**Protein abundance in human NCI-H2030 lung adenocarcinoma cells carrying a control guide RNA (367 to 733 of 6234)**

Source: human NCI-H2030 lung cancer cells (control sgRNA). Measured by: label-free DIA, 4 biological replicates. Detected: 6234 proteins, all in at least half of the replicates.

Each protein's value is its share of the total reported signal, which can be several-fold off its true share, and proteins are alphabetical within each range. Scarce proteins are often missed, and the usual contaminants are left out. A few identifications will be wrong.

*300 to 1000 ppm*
ACAA2 (3-ketoacyl-CoA thiolase, mitochondrial); ACADVL (Very long-chain specific acyl-CoA dehydrogenase, mitochondrial); ACAT1 (Acetyl-CoA acetyltransferase, mitochondrial); ACAT2 (Acetyl-CoA acetyltransferase, cytosolic); ACO2 (Aconitate hydratase, mitochondrial); AK4 (Adenylate kinase 4, mitochondrial); AKAP12 (A-kinase anchor protein 12); ALYREF (THO complex subunit 4); ANP32B (Acidic leucine-rich nuclear phosphoprotein 32 family member B); ANXA11 (Annexin A11).
ANXA7 (Annexin A7); AP1G1 (AP-1 complex subunit gamma-1); AP2B1/AP1B1 (AP-2 complex subunit beta); APEH (Acylamino-acid-releasing enzyme); ARPC1B (Actin-related protein 2/3 complex subunit 1B); ARPC2 (Actin-related protein 2/3 complex subunit 2); ARPC3 (Actin-related protein 2/3 complex subunit 3); ARPC5 (Actin-related protein 2/3 complex subunit 5); ASNS (Asparagine synthetase [glutamine-hydrolyzing]); ATIC (Bifunctional purine biosynthesis protein ATIC).
ATP5F1C (ATP synthase F(1) complex subunit gamma, mitochondrial); BANF1 (Barrier-to-autointegration factor); BCLAF1 (Bcl-2-associated transcription factor 1); BLVRA (Biliverdin reductase A); BOLA2 (BolA-like protein 2); C1QBP (Complement component 1 Q subcomponent-binding protein, mitochondrial); CALB2 (Calretinin); CAPZA1 (F-actin-capping protein subunit alpha-1); CAPZB (F-actin-capping protein subunit beta); CAVIN1 (Caveolae-associated protein 1).
CCAR2 (Cell cycle and apoptosis regulator protein 2); CHMP1B (Charged multivesicular body protein 1b); CNDP2 (Cytosolic non-specific dipeptidase); CNN2 (Calponin-2); CNN3/CNN2 (Calponin-3); COG2 (Conserved oligomeric Golgi complex subunit 2); COPA (Coatomer subunit alpha); COX5B (Cytochrome c oxidase subunit 5B, mitochondrial); COX6C (Cytochrome c oxidase subunit 6C); CROCC2/STMN1/STMN2/… (Ciliary rootlet coiled-coil protein 2).
CRYZ (Quinone oxidoreductase); CSRP1 (Cysteine and glycine-rich protein 1); CTSZ (Cathepsin Z); CTTN (Src substrate cortactin); DARS1 (Aspartate--tRNA ligase, cytoplasmic); DDOST (Dolichyl-diphosphooligosaccharide--protein glycosyltransferase 48 kDa subunit); DDX17 (Probable ATP-dependent RNA helicase DDX17); DDX21 (Nucleolar RNA helicase 2); DDX5 (Probable ATP-dependent RNA helicase DDX5); DECR1 (2,4-dienoyl-CoA reductase [(3E)-enoyl-CoA-producing], mitochondrial).
DEK (Protein DEK); DHRS1 (Dehydrogenase/reductase SDR family member 1); DLAT (Dihydrolipoyllysine-residue acetyltransferase component of pyruvate dehydrogenase complex, mitochondrial); DLD (Dihydrolipoyl dehydrogenase, mitochondrial); DNAJA2 (DnaJ homolog subfamily A member 2); DNPH1 (5-hydroxymethyl-dUMP N-hydrolase); DPYSL2 (Dihydropyrimidinase-related protein 2); DYNC1I2 (Cytoplasmic dynein 1 intermediate chain 2); ECHS1 (Enoyl-CoA hydratase, mitochondrial); ECI1 (Enoyl-CoA delta isomerase 1, mitochondrial).
EIF2S2 (Eukaryotic translation initiation factor 2 subunit 2); EIF3B (Eukaryotic translation initiation factor 3 subunit B); EIF3G (Eukaryotic translation initiation factor 3 subunit G); EIF3K (Eukaryotic translation initiation factor 3 subunit K); EIF4A3 (Eukaryotic initiation factor 4A-III); EIF4B (Eukaryotic translation initiation factor 4B); EIF4H (Eukaryotic translation initiation factor 4H); EIF5 (Eukaryotic translation initiation factor 5); ELAVL1 (ELAV-like protein 1); ELOB (Elongin-B).
ELOC (Elongin-C); EMD (Emerin); EPRS1 (Bifunctional glutamate/proline--tRNA ligase); ERO1A (ERO1-like protein alpha); ERP29 (Endoplasmic reticulum resident protein 29); ETF1 (Eukaryotic peptide chain release factor subunit 1); ETHE1 (Persulfide dioxygenase ETHE1, mitochondrial); EZR (Ezrin); FABP5 (Fatty acid-binding protein 5); FASN (Fatty acid synthase).
FAT3 (Protocadherin Fat 3); FH (Fumarate hydratase, mitochondrial); FKBP10 (Peptidyl-prolyl cis-trans isomerase FKBP10); FKBP2 (Peptidyl-prolyl cis-trans isomerase FKBP2); FXR1/FXR2/FMR1 (RNA-binding protein FXR1); GART (Trifunctional purine biosynthetic protein adenosine-3); GLO1 (Lactoylglutathione lyase); GMPS (GMP synthase [glutamine-hydrolyzing]); GNAI2/GNAI3 (Guanine nucleotide-binding protein G(i) subunit alpha-2); GNB1/GNB2 (Guanine nucleotide-binding protein G(I)/G(S)/G(T) subunit beta-1).
GNB2 (Guanine nucleotide-binding protein G(I)/G(S)/G(T) subunit beta-2); GSTP1 (Glutathione S-transferase P); H1-0 (Histone H1.0); HIBADH (3-hydroxyisobutyrate dehydrogenase, mitochondrial); HLA-A (HLA class I histocompatibility antigen, A alpha chain); HMGB2 (High mobility group protein B2); HNRNPA0 (Heterogeneous nuclear ribonucleoprotein A0); HNRNPF (Heterogeneous nuclear ribonucleoprotein F); HNRNPH3 (Heterogeneous nuclear ribonucleoprotein H3); HPCAL1 (Hippocalcin-like protein 1).
HPRT1 (Hypoxanthine-guanine phosphoribosyltransferase); HSD17B10 (3-hydroxyacyl-CoA dehydrogenase type-2); HYOU1 (Hypoxia up-regulated protein 1); IDH2 (Isocitrate dehydrogenase [NADP], mitochondrial); ILF2 (Interleukin enhancer-binding factor 2); IMMT (MICOS complex subunit MIC60); IMPDH2 (Inosine-5'-monophosphate dehydrogenase 2); KHDRBS1 (KH domain-containing, RNA-binding, signal transduction-associated protein 1); LARS1 (Leucine--tRNA ligase, cytoplasmic); LONP1 (Lon protease homolog, mitochondrial).
LRRC59 (Leucine-rich repeat-containing protein 59); LXN (Latexin); MAGOH/MAGOHB (Protein mago nashi homolog); MAN2C1 (Alpha-mannosidase 2C1); MAP4 (Microtubule-associated protein 4); MAPRE1 (Microtubule-associated protein RP/EB family member 1); MPST (3-mercaptopyruvate sulfurtransferase); MRPL12 (Large ribosomal subunit protein bL12m); MTHFD2 (Bifunctional methylenetetrahydrofolate dehydrogenase/cyclohydrolase, mitochondrial); MVP (Major vault protein).
MYDGF (Myeloid-derived growth factor); MYL12B/MYL12A (Myosin regulatory light chain 12B); MYO1C (Unconventional myosin-Ic); NASP (Nuclear autoantigenic sperm protein); NAXE (NAD(P)H-hydrate epimerase); NDUFS3 (NADH dehydrogenase [ubiquinone] iron-sulfur protein 3, mitochondrial); NNMT (Nicotinamide N-methyltransferase); NOP58 (Nucleolar protein 58); NPM3 (Nucleoplasmin-3); NUCKS1 (Nuclear ubiquitous casein and cyclin-dependent kinase substrate 1).
NUDC (Nuclear migration protein nudC); NUDT5 (ADP-sugar pyrophosphatase); NUMA1 (Nuclear mitotic apparatus protein 1); OAT (Ornithine aminotransferase, mitochondrial); PAICS (Bifunctional phosphoribosylaminoimidazole carboxylase/phosphoribosylaminoimidazole succinocarboxamide synthetase); PCBD1 (Pterin-4-alpha-carbinolamine dehydratase); PCK2 (Phosphoenolpyruvate carboxykinase [GTP], mitochondrial); PDLIM1 (PDZ and LIM domain protein 1); PFDN1 (Prefoldin subunit 1); PFDN2 (Prefoldin subunit 2).
PFKL (ATP-dependent 6-phosphofructokinase, liver type); PGLS (6-phosphogluconolactonase); PGM1 (Phosphoglucomutase-1); PGRMC1 (Membrane-associated progesterone receptor component 1); PIR (Pirin); PLD3 (5'-3' exonuclease PLD3); PLEC (Plectin); POTEB3/POTEC/POTEJ (POTE ankyrin domain family member B3); PPA2 (Inorganic pyrophosphatase 2, mitochondrial); PPP1CC/PPP1CA/PPP1CB (Serine/threonine-protein phosphatase PP1-gamma catalytic subunit).
PRDX4 (Peroxiredoxin-4); PRPF19 (Pre-mRNA-processing factor 19); PRPF6 (Pre-mRNA-processing factor 6); PSMA2 (Proteasome subunit alpha type-2); PSMA3 (Proteasome subunit alpha type-3); PSMA5 (Proteasome subunit alpha type-5); PSMB2 (Proteasome subunit beta type-2); PSMB4 (Proteasome subunit beta type-4); PSMB6 (Proteasome subunit beta type-6); PSMB7 (Proteasome subunit beta type-7).
PSMC1 (26S proteasome regulatory subunit 4); PSMC5 (26S proteasome regulatory subunit 8); PSMD13 (26S proteasome non-ATPase regulatory subunit 13); PSMD2 (26S proteasome non-ATPase regulatory subunit 2); PSME2 (Proteasome activator complex subunit 2); PTBP1 (Polypyrimidine tract-binding protein 1); PTBP3/PTBP1 (Polypyrimidine tract-binding protein 3); PTGR1 (Prostaglandin reductase 1); PTMA (Prothymosin alpha); PYCR1/PYCR2 (Pyrroline-5-carboxylate reductase 1, mitochondrial).
PYGB (Glycogen phosphorylase, brain form); RAB11B (Ras-related protein Rab-11B); RAB5C (Ras-related protein Rab-5C); RAB7A (Ras-related protein Rab-7a); RAC3 (Ras-related C3 botulinum toxin substrate 3); RAD23A/RAD23B (UV excision repair protein RAD23 homolog A); RAD23B (UV excision repair protein RAD23 homolog B); RALY (RNA-binding protein Raly); RAP1B/RAP1A (Ras-related protein Rap-1b); RARS1 (Arginine--tRNA ligase, cytoplasmic).
RBBP4/RBBP7 (Histone-binding protein RBBP4); RHOA (Transforming protein RhoA); RNH1 (Ribonuclease inhibitor); RNPEP (Aminopeptidase B); RPL37 (Large ribosomal subunit protein eL37); RPLP2 (Large ribosomal subunit protein P2); RPN1 (Dolichyl-diphosphooligosaccharide--protein glycosyltransferase subunit 1); RPS10 (Small ribosomal subunit protein eS10); RPS15 (Small ribosomal subunit protein uS19); RSL1D1 (Ribosomal L1 domain-containing protein 1).
RTCB (RNA-splicing ligase RtcB homolog); SEPTIN2 (Septin-2); SERBP1 (SERPINE1 mRNA-binding protein 1); SERPINH1 (Serpin H1); SF3B2 (Splicing factor 3B subunit 2); SF3B3 (Splicing factor 3B subunit 3); SFPQ (Splicing factor, proline- and glutamine-rich); SFXN1 (Sideroflexin-1); SH3BGRL3 (SH3 domain-binding glutamic acid-rich-like protein 3); SKP1 (S-phase kinase-associated protein 1).
SLC25A1 (Tricarboxylate transport protein, mitochondrial); SND1 (Staphylococcal nuclease domain-containing protein 1); SNRNP70 (U1 small nuclear ribonucleoprotein 70 kDa); SNRPF (Small nuclear ribonucleoprotein F); SNU13 (NHP2-like protein 1); SRI (Sorcin); SRP14 (Signal recognition particle 14 kDa protein); SRP9 (Signal recognition particle 9 kDa protein); SRRM2 (Serine/arginine repetitive matrix protein 2); SRSF7 (Serine/arginine-rich splicing factor 7).
SSB (Lupus La protein); SSBP1 (Single-stranded DNA-binding protein, mitochondrial); SSR1 (Translocon-associated protein subunit alpha); SSRP1 (FACT complex subunit SSRP1); STAT3 (Signal transducer and activator of transcription 3); STOML2 (Stomatin-like protein 2, mitochondrial); TAF15 (TATA-binding protein-associated factor 2N); TARS1 (Threonine--tRNA ligase 1, cytoplasmic); TBCB (Tubulin-folding cofactor B); TCP1 (T-complex protein 1 subunit alpha).
TFG (Protein TFG); TMA7 (Translation machinery-associated protein 7); TMEM205 (Transmembrane protein 205); TMX1 (Thioredoxin-related transmembrane protein 1); TOMM40 (Mitochondrial import receptor subunit TOM40 homolog); TOMM70 (Mitochondrial import receptor subunit TOM70); TOP1 (DNA topoisomerase 1); TPT1 (Translationally-controlled tumor protein); TSPO (Translocator protein); TUBB4B (Tubulin beta-4B chain).
TUT4 (Terminal uridylyltransferase 4); TXNDC12 (Thioredoxin domain-containing protein 12); TXNRD1 (Thioredoxin reductase 1, cytoplasmic); UBE2D3/UBE2D2 (Ubiquitin-conjugating enzyme E2 D3); UBE2I (SUMO-conjugating enzyme UBC9); UBE2K (Ubiquitin-conjugating enzyme E2 K); UBE2L3 (Ubiquitin-conjugating enzyme E2 L3); UBE2M (NEDD8-conjugating enzyme Ubc12); UBE2N (Ubiquitin-conjugating enzyme E2 N); UGDH (UDP-glucose 6-dehydrogenase).
UQCRC1 (Cytochrome b-c1 complex subunit 1, mitochondrial); UQCRC2 (Cytochrome b-c1 complex subunit 2, mitochondrial); UQCRFS1 (Cytochrome b-c1 complex subunit Rieske, mitochondrial); USP5 (Ubiquitin carboxyl-terminal hydrolase 5); VARS1 (Valine--tRNA ligase); VKORC1 (Vitamin K epoxide reductase complex subunit 1); VPS26A (Vacuolar protein sorting-associated protein 26A); WARS1 (Tryptophan--tRNA ligase, cytoplasmic); WDR1 (WD repeat-containing protein 1); WDR11 (WD repeat-containing protein 11).
YBX3/YBX1/YBX2 (Y-box-binding protein 3); YWHAH (14-3-3 protein eta); ZYX (Zyxin).

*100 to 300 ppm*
ABCE1 (ATP-binding cassette sub-family E member 1); ADA (Adenosine deaminase); AIP (AH receptor-interacting protein); ALDH18A1 (Delta-1-pyrroline-5-carboxylate synthase); ALDOC (Fructose-bisphosphate aldolase C); ANP32E (Acidic leucine-rich nuclear phosphoprotein 32 family member E); ATP1B1 (Sodium/potassium-transporting ATPase subunit beta-1); ATP2A2 (Sarcoplasmic/endoplasmic reticulum calcium ATPase 2); ATP5F1E/ATP5F1EP2 (ATP synthase F(1) complex subunit epsilon, mitochondrial); BCAP31 (B-cell receptor-associated protein 31); BSG (Basigin); BTF3 (Transcription factor BTF3); BUB3 (Mitotic checkpoint protein BUB3); CHMP4B (Charged multivesicular body protein 4b); CLPTM1 (Putative lipid scramblase CLPTM1); CLTA (Clathrin light chain A); CNTNAP4 (Contactin-associated protein-like 4); CPNE1 (Copine-1); CTNND1 (Catenin delta-1); DDAH2 (Putative hydrolase DDAH2); DDX1 (ATP-dependent RNA helicase DDX1); DDX3X (ATP-dependent RNA helicase DDX3X); DYNC1LI2 (Cytoplasmic dynein 1 light intermediate chain 2); EBNA1BP2 (Probable rRNA-processing protein EBP2); EIF3A (Eukaryotic translation initiation factor 3 subunit A).
EIF3C (Eukaryotic translation initiation factor 3 subunit C); EIF3D (Eukaryotic translation initiation factor 3 subunit D); EIF3E (Eukaryotic translation initiation factor 3 subunit E); EIF3I (Eukaryotic translation initiation factor 3 subunit I); EIF4G1 (Eukaryotic translation initiation factor 4 gamma 1); FARSB (Phenylalanine--tRNA ligase beta subunit); FUBP1 (Far upstream element-binding protein 1); GLRX3 (Glutaredoxin-3); GLS2 (Glutaminase liver isoform, mitochondrial); GLUD1 (Glutamate dehydrogenase 1, mitochondrial); GMFB (Glia maturation factor beta); GOT1 (Aspartate aminotransferase, cytoplasmic); GPD2 (Glycerol-3-phosphate dehydrogenase, mitochondrial); H1-10 (Histone H1.10); HACD3 (Very-long-chain (3R)-3-hydroxyacyl-CoA dehydratase 3); HARS1/HARS2 (Histidine--tRNA ligase, cytoplasmic); HMGB3 (High mobility group protein B3); HNRNPDL (Heterogeneous nuclear ribonucleoprotein D-like); HNRNPH1 (Heterogeneous nuclear ribonucleoprotein H); HP1BP3 (Heterochromatin protein 1-binding protein 3); LMAN1 (Protein ERGIC-53); LMAN2 (Vesicular integral-membrane protein VIP36); LMNB2 (Lamin-B2); LTA4H (Leukotriene A-4 hydrolase); LYPLA1 (Acyl-protein thioesterase 1).
MACF1 (Microtubule-actin cross-linking factor 1, isoforms 1/2/3/4/5); MAP2 (Microtubule-associated protein 2); MCM7 (DNA replication licensing factor MCM7); MCTS1 (Malignant T-cell-amplified sequence 1); MGST1 (Microsomal glutathione S-transferase 1); MYBBP1A (Myb-binding protein 1A); NAP1L1/NAP1L4 (Nucleosome assembly protein 1-like 1); NCEH1 (Neutral cholesterol ester hydrolase 1); NCOA3 (Nuclear receptor coactivator 3); NOC2L (Nucleolar complex protein 2 homolog); NPEPPS (Puromycin-sensitive aminopeptidase); NPLOC4 (Nuclear protein localization protein 4 homolog); NT5E (5'-nucleotidase); NUTF2 (Nuclear transport factor 2); OCIAD1 (OCIA domain-containing protein 1); OGDH (2-oxoglutarate dehydrogenase complex component E1); PAFAH1B3 (Platelet-activating factor acetylhydrolase IB subunit alpha1); PARP1 (Poly [ADP-ribose] polymerase 1); PDHA1 (Pyruvate dehydrogenase E1 component subunit alpha, somatic form, mitochondrial); PDHB (Pyruvate dehydrogenase E1 component subunit beta, mitochondrial); PDLIM5 (PDZ and LIM domain protein 5); PGM3 (Phosphoacetylglucosamine mutase); PPA1 (Inorganic pyrophosphatase); PPIL1 (Peptidyl-prolyl cis-trans isomerase-like 1); PPM1G (Protein phosphatase 1G).
PRMT1 (Protein arginine N-methyltransferase 1); PSMB5 (Proteasome subunit beta type-5); PSMC2 (26S proteasome regulatory subunit 7); PSMC4 (26S proteasome regulatory subunit 6B); PSMD1 (26S proteasome non-ATPase regulatory subunit 1); PSMD14 (26S proteasome non-ATPase regulatory subunit 14); PSMD8 (26S proteasome non-ATPase regulatory subunit 8); PTPA (Serine/threonine-protein phosphatase 2A activator); PYGL (Glycogen phosphorylase, liver form); RAB10 (Ras-related protein Rab-10); RAB2A/RAB2B (Ras-related protein Rab-2A); RPN2 (Dolichyl-diphosphooligosaccharide--protein glycosyltransferase subunit 2); RPS24 (Small ribosomal subunit protein eS24); RTRAF (RNA transcription, translation and transport factor protein); S100A10 (Protein S100-A10); SAP18 (Histone deacetylase complex subunit SAP18); SARNP (SAP domain-containing ribonucleoprotein); SLC2A1 (Solute carrier family 2, facilitated glucose transporter member 1); SMS (Spermine synthase); SNRPA1 (U2 small nuclear ribonucleoprotein A'); SPR (Sepiapterin reductase); SPTAN1 (Spectrin alpha chain, non-erythrocytic 1); SPTBN1 (Spectrin beta chain, non-erythrocytic 1); SRSF6 (Serine/arginine-rich splicing factor 6); SUCLG1 (Succinate--CoA ligase [ADP/GDP-forming] subunit alpha, mitochondrial).
SUPT16H (FACT complex subunit SPT16); SYMPK (Symplekin); TIMM13 (Mitochondrial import inner membrane translocase subunit Tim13); TMED10 (Transmembrane emp24 domain-containing protein 10); TNPO1 (Transportin-1); TXNL1 (Thioredoxin-like protein 1); U2AF2 (Splicing factor U2AF 65 kDa subunit); UGP2 (UTP--glucose-1-phosphate uridylyltransferase); UROD (Uroporphyrinogen decarboxylase); VAPA (Vesicle-associated membrane protein-associated protein A); VASP (Vasodilator-stimulated phosphoprotein); VPS35 (Vacuolar protein sorting-associated protein 35); VTA1 (Vacuolar protein sorting-associated protein VTA1 homolog); YARS1 (Tyrosine--tRNA ligase, cytoplasmic).